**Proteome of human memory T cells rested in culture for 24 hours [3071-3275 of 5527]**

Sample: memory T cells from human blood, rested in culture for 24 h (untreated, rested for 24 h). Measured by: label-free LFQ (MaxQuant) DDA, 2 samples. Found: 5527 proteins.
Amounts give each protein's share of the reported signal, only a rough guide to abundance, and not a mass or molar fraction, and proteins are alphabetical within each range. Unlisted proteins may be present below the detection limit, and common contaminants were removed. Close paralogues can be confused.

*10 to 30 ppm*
AARS2 (Alanine--tRNA ligase, mitochondrial); ABAT (4-aminobutyrate aminotransferase, mitochondrial); ABCB7 (Iron-sulfur clusters transporter ABCB7, mitochondrial); ABT1 (Activator of basal transcription 1); ACP6 (Lysophosphatidic acid phosphatase type 6); ACSL5 (Long-chain-fatty-acid--CoA ligase 5); ACTR10 (Actin-related protein 10); AFG2A (ATPase family gene 2 protein homolog A); ALDH1B1 (Aldehyde dehydrogenase X, mitochondrial); ANAPC4 (Anaphase-promoting complex subunit 4); ANKMY2 (Ankyrin repeat and MYND domain-containing protein 2); ARFGEF2 (Brefeldin A-inhibited guanine nucleotide-exchange protein 2); ARIH2 (E3 ubiquitin-protein ligase ARIH2); ATF7IP (Activating transcription factor 7-interacting protein 1); AUH (Methylglutaconyl-CoA hydratase, mitochondrial); BAG2 (BAG family molecular chaperone regulator 2); BCL10 (B-cell lymphoma/leukemia 10); BIRC6 (Dual E2 ubiquitin-conjugating enzyme/E3 ubiquitin-protein ligase BIRC6); BLOC1S1 (Biogenesis of lysosome-related organelles complex 1 subunit 1); BLOC1S4 (Biogenesis of lysosome-related organelles complex 1 subunit 4); BORCS7 (BLOC-1-related complex subunit 7); BPHL (Serine hydrolase BPHL); BPTF (Nucleosome-remodeling factor subunit BPTF); BTAF1 (TATA-binding protein-associated factor 172); BZW2 (eIF5-mimic protein 1); CARM1 (Histone-arginine methyltransferase CARM1); CASP3 (Caspase-3); CCZ1/CCZ1B (Vacuolar fusion protein CCZ1 homolog); CD27 (CD27 antigen); CD53 (Leukocyte surface antigen CD53).
CDC16 (Cell division cycle protein 16 homolog); CDC23 (Cell division cycle protein 23 homolog); CDC27 (Cell division cycle protein 27 homolog); CENPB (Major centromere autoantigen B); CENPV (Centromere protein V); CERT1 (Ceramide transfer protein); CFDP1 (Craniofacial development protein 1); CHCHD6 (MICOS complex subunit MIC25); CLASP2 (CLIP-associating protein 1); CNOT6L (CCR4-NOT transcription complex subunit 6-like); COMMD4 (COMM domain-containing protein 4); COX20 (Cytochrome c oxidase assembly protein COX20, mitochondrial); CRY2 (Cryptochrome-2); CSNK1A1 (Casein kinase I isoform alpha); CTDSPL2 (CTD small phosphatase-like protein 2); CWC22 (Pre-mRNA-splicing factor CWC22 homolog); CXorf38 (Uncharacterized protein CXorf38); CYTIP (Cytohesin-interacting protein); DENND10/DENND10P1 (DENN domain-containing protein 10); DMAP1 (DNA methyltransferase 1-associated protein 1); DNAJC11 (DnaJ homolog subfamily C member 11); EEIG1 (Early estrogen-induced gene 1 protein); EFR3A (Protein EFR3 homolog A); EIF1AD (Probable RNA-binding protein EIF1AD); EIF1AX (Eukaryotic translation initiation factor 1A, X-chromosomal); EIF4E2 (Eukaryotic translation initiation factor 4E type 2); EPB41L2 (Band 4.1-like protein 2); ERCC5 (DNA excision repair protein ERCC-5); ERMP1 (Endoplasmic reticulum metallopeptidase 1); EVI2B (Protein EVI2B).
FAM91A1 (Protein FAM91A1); FBXL8 (F-box/LRR-repeat protein 8); FLAD1 (FAD synthase); FOXO1 (Forkhead box protein O1); FUNDC2 (FUN14 domain-containing protein 2); FXR2 (RNA-binding protein FXR2); FYTTD1 (UAP56-interacting factor); GAN (Gigaxonin); GATD1 (Glutamine amidotransferase-like class 1 domain-containing protein 1); GGACT (Gamma-glutamylaminecyclotransferase); GPALPP1 (GPALPP motifs-containing protein 1); GSK3B (Glycogen synthase kinase-3 beta); HDAC3 (Histone deacetylase 3); HDAC6 (Protein deacetylase HDAC6); HEXIM1 (Protein HEXIM1); HLA-E (HLA class I histocompatibility antigen, alpha chain E); IFI35 (Interferon-induced 35 kDa protein); IFT25 (Intraflagellar transport protein 25 homolog); IL7R (Interleukin-7 receptor subunit alpha); ITCH (E3 ubiquitin-protein ligase Itchy homolog); ITGB6 (Integrin beta-6); ITPR1 (Inositol 1,4,5-trisphosphate-gated calcium channel ITPR1); KBTBD11 (Kelch repeat and BTB domain-containing protein 11); KIAA1143 (Uncharacterized protein KIAA1143); LENG8 (Leukocyte receptor cluster member 8); LIG1 (DNA ligase 1); LIMA1 (LIM domain and actin-binding protein 1); LNPK (Endoplasmic reticulum junction formation protein lunapark); LXN (Latexin); LYRM4 (LYR motif-containing protein 4).
LYSMD2 (LysM and putative peptidoglycan-binding domain-containing protein 2); LZTFL1 (Leucine zipper transcription factor-like protein 1); MAGT1 (Dolichyl-diphosphooligosaccharide--protein glycosyltransferase subunit MAGT1); MAU2 (MAU2 chromatid cohesion factor homolog); MBD1 (Methyl-CpG-binding domain protein 1); MCEE (Methylmalonyl-CoA epimerase, mitochondrial); MMAB (Corrinoid adenosyltransferase MMAB); MOB2 (MOB kinase activator 2); MPP7 (MAGUK p55 subfamily member 7); MPRIP (Myosin phosphatase Rho interacting protein); MRPL11 (Large ribosomal subunit protein uL11m); MRPL43 (Large ribosomal subunit protein mL43); MRPS17 (Small ribosomal subunit protein uS17m); MRPS31 (Small ribosomal subunit protein mS31); MT-ATP8 (ATP synthase F(0) complex subunit 8); MT-ND5 (NADH-ubiquinone oxidoreductase chain 5); MT1X (Metallothionein-1X); MVD (Diphosphomevalonate decarboxylase); N4BP1 (NEDD4-binding protein 1); NCALD (Neurocalcin-delta); NFATC2IP (NFATC2-interacting protein); NFYB (Nuclear transcription factor Y subunit beta); NGLY1 (Peptide-N(4)-(N-acetyl-beta-glucosaminyl)asparagine amidase); NOC3L (Nucleolar complex protein 3 homolog); NOL7 (U3 small nucleolar RNA-associated protein NOL7); NR2C2 (Nuclear receptor subfamily 2 group C member 2); NRDC (Nardilysin); NT5C2 (Cytosolic purine 5'-nucleotidase); NTMT1 (N-terminal Xaa-Pro-Lys N-methyltransferase 1); NUMB (Protein numb homolog).
OSBPL3 (Oxysterol-binding protein-related protein 3); PAK1IP1 (p21-activated protein kinase-interacting protein 1); PCID2 (PCI domain-containing protein 2); PHF14 (PHD finger protein 14); PHGDH (D-3-phosphoglycerate dehydrogenase); PHRF1 (PHD and RING finger domain-containing protein 1); PIK3CA (Phosphatidylinositol 4,5-bisphosphate 3-kinase catalytic subunit alpha isoform); PPP2R2D (Serine/threonine-protein phosphatase 2A 55 kDa regulatory subunit B delta isoform); PPP2R5C (Serine/threonine-protein phosphatase 2A 56 kDa regulatory subunit gamma isoform); PRRC2A (Protein PRRC2A); PRUNE1 (Exopolyphosphatase PRUNE1); PSAT1 (Phosphoserine aminotransferase); PTGR3 (Prostaglandin reductase 3); PUM1 (Pumilio homolog 1); PUM2 (Pumilio homolog 2); PYGO2 (Pygopus homolog 2); QTRT1 (Queuine tRNA-ribosyltransferase catalytic subunit 1); RAMAC (RNA guanine-N7 methyltransferase activating subunit); RAP1GAP2 (Rap1 GTPase-activating protein 2); RBM33 (RNA-binding protein 33); RBM6 (RNA-binding protein 6); RCAN3 (Calcipressin-3); RGPD3 (RanBP2-like and GRIP domain-containing protein 3); RIOK1 (Serine/threonine-protein kinase RIO1); RNF34 (E3 ubiquitin-protein ligase RNF34); RP2 (Protein XRP2); RPF2 (Ribosome production factor 2 homolog); RRBP1 (Ribosome-binding protein 1); RRP1 (Ribosomal RNA processing protein 1 homolog A); RRP15 (RRP15-like protein).
RRP7A (Ribosomal RNA-processing protein 7 homolog A); SBNO1 (Protein strawberry notch homolog 1); SCRIB (Protein scribble homolog); SCUBE1 (Signal peptide, CUB and EGF-like domain-containing protein 1); SEC24D (Protein transport protein Sec24D); SEC63 (Translocation protein SEC63 homolog); SELPLG (P-selectin glycoprotein ligand 1); SH2D2A (SH2 domain-containing protein 2A); SHKBP1 (SH3KBP1-binding protein 1); SIGIRR (Single Ig IL-1-related receptor); SMARCA4 (SWI/SNF-related matrix-associated actin-dependent regulator of chromatin subfamily A member 4); SMARCD1 (SWI/SNF-related matrix-associated actin-dependent regulator of chromatin subfamily D member 1); SMC5 (Structural maintenance of chromosomes protein 5); SNAP29 (Synaptosomal-associated protein 29); SNF8 (Vacuolar-sorting protein SNF8); SNIP1 (Smad nuclear-interacting protein 1); SP1 (Transcription factor Sp1); SP3 (Transcription factor Sp3); SRPK1 (SRSF protein kinase 1); SSR3 (Translocon-associated protein subunit gamma); STXBP5 (Syntaxin-binding protein 5); SUGP1 (SURP and G-patch domain-containing protein 1); SYF2 (Pre-mRNA-splicing factor SYF2); TAF9 (Transcription initiation factor TFIID subunit 9); TBC1D23 (TBC1 domain family member 23); TBC1D2B (TBC1 domain family member 2B); TBC1D31 (TBC1 domain family member 31); TGFBR2 (TGF-beta receptor type-2); TIAM1 (Rho guanine nucleotide exchange factor TIAM1); TIGAR (Fructose-2,6-bisphosphatase TIGAR).
TIMM10 (Mitochondrial import inner membrane translocase subunit Tim10); TM9SF2 (Transmembrane 9 superfamily member 2); TMEM33 (Transmembrane protein 33); TOMM22 (Mitochondrial import receptor subunit TOM22 homolog); TRAF1 (TNF receptor-associated factor 1); TRAPPC2L (Trafficking protein particle complex subunit 2-like protein); TRIM26 (Tripartite motif-containing protein 26); TRMT11 (tRNA (guanine(10)-N(2))-methyltransferase TRMT11); TSR1 (Pre-rRNA-processing protein TSR1 homolog); TUBB2B (Tubulin beta-2B chain); TUBGCP3 (Gamma-tubulin complex component 3); UBL5 (Ubiquitin-like protein 5); USP19 (Ubiquitin carboxyl-terminal hydrolase); UTRN (Utrophin); VPS39 (Vam6/Vps39-like protein); VTN (Vitronectin); WDR26 (WD repeat-containing protein 26); WDR89 (WD repeat-containing protein 89); XPA (DNA repair protein complementing XP-A cells); YEATS4 (YEATS domain-containing protein 4); YTHDC2 (3'-5' RNA helicase YTHDC2); YTHDF1 (YTH domain-containing family protein 1); ZGPAT (Zinc finger CCCH-type with G patch domain-containing protein); ZNF622 (Cytoplasmic 60S subunit biogenesis factor ZNF622); ZNF787 (Zinc finger protein 787).